Val-Val-Ala

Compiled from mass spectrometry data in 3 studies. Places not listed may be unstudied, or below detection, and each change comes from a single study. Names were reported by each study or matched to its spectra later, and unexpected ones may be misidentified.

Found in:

- cecum (Mus musculus with Escherichia coli) — 1 study
- cecum (Mus musculus) — 1 study
- stomach contents (Mus musculus) — 1 study
- proximal small intestine contents (Mus musculus) — 1 study
- mid small intestine contents (Mus musculus) — 1 study
- distal small intestine contents (Mus musculus) — 1 study
- cecal contents (Mus musculus) — 1 study
- colon contents (Mus musculus) — 1 study
- rumen fluid (Ovis aries) — 1 study

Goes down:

- amoxicillin vs vehicle — luminal contents of the cecum of C57BL/6 mice — 5.9-fold (n=6)
- amoxicillin vs vehicle — luminal contents of the distal small intestine of C57BL/6 mice — 3.2-fold (n=6)